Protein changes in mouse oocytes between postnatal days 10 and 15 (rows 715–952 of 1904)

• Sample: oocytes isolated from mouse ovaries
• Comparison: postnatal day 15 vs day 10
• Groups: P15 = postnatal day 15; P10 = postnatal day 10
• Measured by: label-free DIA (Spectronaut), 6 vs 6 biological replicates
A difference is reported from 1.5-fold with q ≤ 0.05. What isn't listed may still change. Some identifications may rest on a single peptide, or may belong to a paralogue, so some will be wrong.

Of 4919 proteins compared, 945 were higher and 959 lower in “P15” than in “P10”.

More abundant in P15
symbol,name,fold,consistent_replicates
Itgb3,Integrin beta-3,2.4-fold,5/5
Sugp1,SURP and G-patch domain-containing protein 1,2.4-fold,5/6
Skp1,S-phase kinase-associated protein 1,2.4-fold,6/6
Exoc1,Exocyst complex component 1,2.4-fold,6/6
Cryl1,Lambda-crystallin homolog,2.4-fold,6/6
Pfkp,"ATP-dependent 6-phosphofructokinase, platelet type",2.4-fold,6/6
Naa11,N-alpha-acetyltransferase 11,2.4-fold,6/6
Fhip1a,FHF complex subunit HOOK-interacting protein 1A,2.4-fold,6/6
Utp11,Probable U3 small nucleolar RNA-associated protein 11,2.4-fold,4/4
Tcl1a,T-cell leukemia/lymphoma protein 1A,2.4-fold,6/6
Pank2,"Pantothenate kinase 2, mitochondrial",2.4-fold,6/6
Marchf5,E3 ubiquitin-protein ligase MARCHF5,2.4-fold,6/6
Bspry,B box and SPRY domain-containing protein,2.4-fold,6/6
Aurka,Aurora kinase A,2.4-fold,5/6
Rab38,Ras-related protein Rab-38,2.4-fold,6/6
Gk,Glycerol kinase,2.4-fold,6/6
Lgals1,Galectin-1,2.4-fold,5/6
Rab3gap1,Rab3 GTPase-activating protein catalytic subunit,2.4-fold,6/6
Cul1,Cullin-1,2.4-fold,6/6
Naprt,Nicotinate phosphoribosyltransferase,2.4-fold,6/6
Gnpda2,Glucosamine-6-phosphate deaminase 2,2.4-fold,6/6
Ttc39b,Tetratricopeptide repeat protein 39B,2.4-fold,3/3
Psrc1,Proline/serine-rich coiled-coil protein 1,2.3-fold,5/6
Ube2w,Ubiquitin-conjugating enzyme E2 W,2.3-fold,4/4
Yipf6,Protein YIPF6,2.3-fold,6/6
Jak1,Tyrosine-protein kinase,2.3-fold,6/6
Kctd3,BTB/POZ domain-containing protein KCTD3,2.3-fold,6/6
Glrx,Glutaredoxin-1,2.3-fold,6/6
Add1,Alpha-adducin,2.3-fold,6/6
Nlrp2,NACHT,2.3-fold,6/6
Ifitm3,Interferon-induced transmembrane protein 3,2.3-fold,6/6
Klhl18,Kelch-like protein 18,2.3-fold,6/6
Anapc5,Anaphase-promoting complex subunit 5,2.3-fold,2/2
Lars1,"Leucine--tRNA ligase, cytoplasmic",2.3-fold,6/6
Aldh7a1,Alpha-aminoadipic semialdehyde dehydrogenase,2.3-fold,6/6
Blvrb,Flavin reductase (NADPH),2.3-fold,6/6
Adam10,Disintegrin and metalloproteinase domain-containing protein 10,2.3-fold,6/6
Capza1,F-actin-capping protein subunit alpha-1,2.3-fold,6/6
Gfm1,"Elongation factor G, mitochondrial",2.3-fold,6/6
Gstm5,Glutathione S-transferase Mu 5,2.3-fold,6/6
Aspm,Abnormal spindle-like microcephaly-associated protein homolog,2.3-fold,6/6
Chmp2b,Charged multivesicular body protein 2b,2.3-fold,6/6
Znf592,Zinc finger protein 592,2.3-fold,3/3
Carhsp1,Calcium-regulated heat stable protein 1,2.3-fold,6/6
Swi5,DNA repair protein SWI5 homolog,2.3-fold,6/6
Gdap1,Ganglioside-induced differentiation-associated protein 1,2.3-fold,5/5
Tex19.2,Testis-expressed protein 19.2,2.3-fold,6/6
Pecr,Peroxisomal trans-2-enoyl-CoA reductase,2.3-fold,6/6
Pbp2,Phosphatidylethanolamine-binding protein 2,2.3-fold,5/5
Pabpc1l,Polyadenylate-binding protein 1-like,2.3-fold,6/6
Acadsb,"Short/branched chain specific acyl-CoA dehydrogenase, mitochondrial",2.3-fold,6/6
Znfx1,NFX1-type zinc finger-containing protein 1,2.3-fold,6/6
Sod1,Superoxide dismutase [Cu-Zn],2.2-fold,5/6
Pole3,DNA polymerase epsilon subunit 3,2.2-fold,5/6
Ube2d2,Ubiquitin-conjugating enzyme E2 D2,2.2-fold,5/6
Psmd5,26S proteasome non-ATPase regulatory subunit 5,2.2-fold,6/6
Rnf114,E3 ubiquitin-protein ligase RNF114,2.2-fold,6/6
Fabp5,Fatty acid-binding protein 5,2.2-fold,6/6
Camk2g,Calcium/calmodulin-dependent protein kinase type II subunit gamma,2.2-fold,6/6
Ldhc,L-lactate dehydrogenase C chain,2.2-fold,6/6
Wdhd1,WD repeat and HMG-box DNA-binding protein 1,2.2-fold,6/6
Slc25a40,Mitochondrial glutathione transporter SLC25A40,2.2-fold,2/2
Ddi2,Protein DDI1 homolog 2,2.2-fold,6/6
Tm7sf3,Transmembrane 7 superfamily member 3,2.2-fold,6/6
Nat14,Probable N-acetyltransferase 14,2.2-fold,6/6
Ctps2,CTP synthase 2,2.2-fold,6/6
Sbds,Ribosome maturation protein SBDS,2.2-fold,6/6
Fut8,"Alpha-(1,6)-fucosyltransferase",2.2-fold,5/6
Mtmr14,"Phosphatidylinositol-3,5-bisphosphate 3-phosphatase MTMR14",2.2-fold,6/6
Rufy1,RUN and FYVE domain-containing protein 1,2.2-fold,6/6
Zwint,Outer kinetochore KNL1 complex subunit ZWINT,2.2-fold,4/4
Rps6kb2,Ribosomal protein S6 kinase beta-2,2.2-fold,6/6
Rdh10,Retinol dehydrogenase 10,2.2-fold,6/6
Gnai2,Guanine nucleotide-binding protein G(i) subunit alpha-2,2.2-fold,6/6
Dhodh,"Dihydroorotate dehydrogenase (quinone), mitochondrial",2.2-fold,6/6
Septin7,Septin-7,2.2-fold,6/6
Pebp1,Phosphatidylethanolamine-binding protein 1,2.2-fold,6/6
Sephs2,"Selenide, water dikinase 2",2.2-fold,6/6
Ganab,Neutral alpha-glucosidase AB,2.2-fold,6/6
Paat,ATPase PAAT,2.2-fold,4/4
Pik3r2,Phosphatidylinositol 3-kinase regulatory subunit beta,2.2-fold,6/6
Fbxw25,F-box and WD-40 domain protein 25,2.2-fold,6/6
Stx2,Syntaxin-2,2.2-fold,5/6
Znf277,Zinc finger protein 277,2.2-fold,3/3
Gnai3,Guanine nucleotide-binding protein G(i) subunit alpha-3,2.2-fold,6/6
Plxnb2,Plexin-B2,2.2-fold,6/6
Slc35a4,Probable UDP-sugar transporter protein SLC35A4,2.2-fold,6/6
Spg7,Mitochondrial inner membrane m-AAA protease component paraplegin,2.2-fold,6/6
Rdh11,Retinol dehydrogenase 11,2.2-fold,6/6
Psmd9,26S proteasome non-ATPase regulatory subunit 9,2.2-fold,6/6
Sel1l,Protein sel-1 homolog 1,2.2-fold,6/6
Zmynd10,Zinc finger MYND domain-containing protein 10,2.1-fold,4/5
Igsf3,Immunoglobulin superfamily member 3,2.1-fold,3/3
Mapre2,Microtubule-associated protein RP/EB family member 2,2.1-fold,6/6
Ppfibp2,Liprin-beta-2,2.1-fold,6/6
Lars2,"Probable leucine--tRNA ligase, mitochondrial",2.1-fold,6/6
Tacc3,Transforming acidic coiled-coil-containing protein 3,2.1-fold,6/6
Abhd4,(Lyso)-N-acylphosphatidylethanolamine lipase,2.1-fold,6/6
Echdc1,Ethylmalonyl-CoA decarboxylase,2.1-fold,6/6
Apba1,Amyloid-beta A4 precursor protein-binding family A member 1,2.1-fold,5/5
Rab8a,Ras-related protein Rab-8A,2.1-fold,6/6
Abcb6,ATP-binding cassette sub-family B member 6,2.1-fold,6/6
Atp1b3,Sodium/potassium-transporting ATPase subunit beta-3,2.1-fold,6/6
Akt3,RAC-gamma serine/threonine-protein kinase,2.1-fold,6/6
Ptpn6,Tyrosine-protein phosphatase non-receptor type 6,2.1-fold,2/2
Lcmt1,Leucine carboxyl methyltransferase 1,2.1-fold,6/6
Ctbs,Di-N-acetylchitobiase,2.1-fold,4/4
Crtap,Cartilage-associated protein,2.1-fold,5/5
H1.8,Histone H1.8,2.1-fold,6/6
Syvn1,E3 ubiquitin-protein ligase synoviolin,2.1-fold,5/5
Ube2z,Ubiquitin-conjugating enzyme E2 Z,2.1-fold,6/6
Micu1,"Calcium uptake protein 1, mitochondrial",2.1-fold,6/6
Dnaja4,DnaJ homolog subfamily A member 4,2.1-fold,6/6
Scamp4,Secretory carrier-associated membrane protein 4,2.1-fold,5/6
Srbd1,S1 RNA-binding domain-containing protein 1,2.1-fold,6/6
Sumf2,Inactive C-alpha-formylglycine-generating enzyme 2,2.1-fold,6/6
Gmds,"GDP-mannose 4,6 dehydratase",2.1-fold,6/6
Atg5,Autophagy protein 5,2.1-fold,6/6
Ptprg,Receptor-type tyrosine-protein phosphatase gamma,2.1-fold,5/6

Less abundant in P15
gene,protein_name,fold,consistent_replicates
Senp3,Sentrin-specific protease 3,2.5-fold,6/6
Rsl1d1,Ribosomal L1 domain-containing protein 1,2.5-fold,6/6
Tmpo,"Lamina-associated polypeptide 2, isoforms beta/delta/epsilon/gamma",2.5-fold,6/6
Lpp,Lipoma-preferred partner homolog,2.5-fold,6/6
Tex14,Inactive serine/threonine-protein kinase TEX14,2.5-fold,5/6
Pnn,Pinin,2.5-fold,6/6
Mcf2,Mcf.2-transforming sequence,2.5-fold,5/5
Smg1,Serine/threonine-protein kinase SMG1,2.5-fold,6/6
Mrpl15,Large ribosomal subunit protein uL15m,2.5-fold,6/6
Cirbp,Cold-inducible RNA-binding protein,2.5-fold,6/6
Gstz1,Maleylacetoacetate isomerase,2.5-fold,6/6
Smad4,Mothers against decapentaplegic homolog 4,2.5-fold,6/6
Mrps6,Small ribosomal subunit protein bS6m,2.5-fold,6/6
Shtn1,Shootin-1,2.5-fold,6/6
Camk4,Calcium/calmodulin-dependent protein kinase type IV,2.5-fold,4/5
Isyna1,Inositol-3-phosphate synthase 1,2.5-fold,4/4
Hccs,Holocytochrome c-type synthase,2.5-fold,6/6
Nelfb,Negative elongation factor B,2.5-fold,6/6
Gm21992,Predicted gene 21992,2.5-fold,6/6
Prpf38b,Pre-mRNA-splicing factor 38B,2.5-fold,6/6
Cyp20a1,Cytochrome P450 20A1,2.5-fold,6/6
Mrpl11,Large ribosomal subunit protein uL11m,2.4-fold,6/6
Mapk8ip3,C-Jun-amino-terminal kinase-interacting protein 3,2.4-fold,6/6
Timm10b,Mitochondrial import inner membrane translocase subunit Tim10 B,2.4-fold,2/2
Luc7l2,Putative RNA-binding protein Luc7-like 2,2.4-fold,6/6
Wdr18,WD repeat-containing protein 18,2.4-fold,6/6
Hnrnpm,Heterogeneous nuclear ribonucleoprotein M,2.4-fold,6/6
Rabep1,Rab GTPase-binding effector protein 1,2.4-fold,6/6
Znf428,Zinc finger protein 428,2.4-fold,6/6
H2ac20/Hist2h2aa1,Histone H2A type 2-C,2.4-fold,6/6
Dap3,Small ribosomal subunit protein mS29,2.4-fold,6/6
Impa2,Inositol monophosphatase 2,2.4-fold,6/6
Chtop,Chromatin target of PRMT1 protein,2.4-fold,6/6
Pelp1,"Proline-, glutamic acid- and leucine-rich protein 1",2.4-fold,6/6
Emc1,ER membrane protein complex subunit 1,2.4-fold,6/6
Ik,Protein Red,2.4-fold,6/6
Oxr1,Oxidation resistance protein 1,2.4-fold,6/6
Ddx27,Probable ATP-dependent RNA helicase DDX27,2.4-fold,4/4
Gsk3b,Glycogen synthase kinase-3 beta,2.4-fold,6/6
Cstf3,Cleavage stimulation factor subunit 3,2.4-fold,6/6
Elp2,Elongator complex protein 2,2.4-fold,6/6
Prpf6,Pre-mRNA-processing factor 6,2.4-fold,6/6
Fam221a,Protein FAM221A,2.4-fold,6/6
Rab24,Ras-related protein Rab-24,2.4-fold,6/6
Mrpl46,Large ribosomal subunit protein mL46,2.4-fold,5/6
Ago2,Protein argonaute-2,2.4-fold,5/6
Ormdl1,ORM1-like protein 1,2.4-fold,5/6
Mrps28,Small ribosomal subunit protein bS1m,2.4-fold,6/6
Rrbp1,Ribosome-binding protein 1,2.4-fold,6/6
Agl,Glycogen debranching enzyme,2.4-fold,6/6
Snw1,SNW domain-containing protein 1,2.4-fold,6/6
Alg13,UDP-N-acetylglucosamine transferase subunit ALG13,2.4-fold,6/6
Numa1,Nuclear mitotic apparatus protein 1,2.4-fold,6/6
Rprd1a,Regulation of nuclear pre-mRNA domain-containing protein 1A,2.4-fold,4/4
Dst,Dystonin,2.4-fold,6/6
Wipf2,WAS/WASL-interacting protein family member 2,2.4-fold,6/6
Tmem70,"Transmembrane protein 70, mitochondrial",2.4-fold,6/6
Nrbf2,Nuclear receptor-binding factor 2,2.3-fold,6/6
Mrpl24,Large ribosomal subunit protein uL24m,2.3-fold,6/6
Lnpep,Leucyl-cystinyl aminopeptidase,2.3-fold,3/3
Tars2,"Threonine--tRNA ligase, mitochondrial",2.3-fold,6/6
Fubp1,Far upstream element-binding protein 1,2.3-fold,6/6
Son,Protein SON,2.3-fold,6/6
Vasp,Vasodilator-stimulated phosphoprotein,2.3-fold,4/4
Hcfc1,Host cell factor 1,2.3-fold,6/6
Ablim2,Actin-binding LIM protein 2,2.3-fold,5/5
Cherp,Calcium homeostasis endoplasmic reticulum protein,2.3-fold,6/6
Unc119,Protein unc-119 homolog A,2.3-fold,4/5
Rfpl4a,Ret finger protein-like 4A,2.3-fold,5/5
Dock11,Dedicator of cytokinesis protein 11,2.3-fold,4/4
Cdk5rap3,CDK5 regulatory subunit-associated protein 3,2.3-fold,6/6
Nherf1,Na(+)/H(+) exchange regulatory cofactor NHE-RF1,2.3-fold,6/6
Nxf1,Nuclear RNA export factor 1,2.3-fold,6/6
Cmc1,COX assembly mitochondrial protein homolog,2.3-fold,5/6
Calcoco1,Calcium-binding and coiled-coil domain-containing protein 1,2.3-fold,6/6
Reps1,RalBP1-associated Eps domain-containing protein 1,2.3-fold,6/6
Atp11b,Phospholipid-transporting ATPase IF,2.3-fold,6/6
Eloa,Elongin-A,2.3-fold,2/2
Cpsf7,Cleavage and polyadenylation specificity factor subunit 7,2.3-fold,4/4
Mepce,7SK snRNA methylphosphate capping enzyme,2.3-fold,6/6
Plcb3,"1-phosphatidylinositol 4,5-bisphosphate phosphodiesterase beta-3",2.3-fold,5/5
Atp2c2,Calcium-transporting ATPase type 2C member 2,2.3-fold,5/5
Sarnp,SAP domain-containing ribonucleoprotein,2.3-fold,6/6
Cdk9,Cyclin-dependent kinase 9,2.3-fold,4/4
Ilf3,Interleukin enhancer-binding factor 3,2.3-fold,6/6
Sf3b1,Splicing factor 3B subunit 1,2.3-fold,6/6
Ccdc22,Coiled-coil domain-containing protein 22,2.3-fold,6/6
Tbce,Tubulin-specific chaperone E,2.3-fold,6/6
Nelfe,Negative elongation factor E,2.3-fold,6/6
Cgnl1,Cingulin-like protein 1,2.3-fold,6/6
Ptprq,Phosphatidylinositol phosphatase PTPRQ,2.3-fold,4/4
Tprkb,EKC/KEOPS complex subunit Tprkb,2.3-fold,6/6
Snx5,Sorting nexin-5,2.3-fold,5/6
Smg7,Nonsense-mediated mRNA decay factor SMG7,2.3-fold,6/6
Rbm14,RNA-binding protein 14,2.2-fold,6/6
Ilf2,Interleukin enhancer-binding factor 2,2.2-fold,6/6
Wbp11,WW domain-binding protein 11,2.2-fold,6/6
Polr3d,DNA-directed RNA polymerase III subunit RPC4,2.2-fold,3/3
Ptprj,Receptor-type tyrosine-protein phosphatase eta,2.2-fold,6/6
Hsph1,Heat shock protein 105 kDa,2.2-fold,6/6
Gpatch11,G patch domain-containing protein 11,2.2-fold,5/5
Usp8,Ubiquitin carboxyl-terminal hydrolase 8,2.2-fold,6/6
Api5,Apoptosis inhibitor 5,2.2-fold,6/6
Nacc1,Nucleus accumbens-associated protein 1,2.2-fold,3/3
Trappc10,Trafficking protein particle complex subunit 10,2.2-fold,6/6
Tomm22,Mitochondrial import receptor subunit TOM22 homolog,2.2-fold,6/6
Ddhd2,Triacylglycerol hydrolase DDHD2,2.2-fold,6/6
Tfg,TFG protein,2.2-fold,6/6
Tefm,"Transcription elongation factor, mitochondrial",2.2-fold,6/6
Mtrex,Exosome RNA helicase MTR4,2.2-fold,6/6
Lss,Lanosterol synthase,2.2-fold,5/5
Rpap3,RNA polymerase II-associated protein 3,2.2-fold,6/6
Ddx46,Probable ATP-dependent RNA helicase DDX46,2.2-fold,6/6
Celf1,CUGBP Elav-like family member 1,2.2-fold,6/6
Tm9sf1,Transmembrane 9 superfamily member 1,2.2-fold,6/6
Hgs,Hepatocyte growth factor-regulated tyrosine kinase substrate,2.2-fold,6/6
Ptma,Prothymosin alpha,2.2-fold,6/6
Jakmip1,Janus kinase and microtubule-interacting protein 1,2.2-fold,6/6
Spag9,C-Jun-amino-terminal kinase-interacting protein 4,2.2-fold,6/6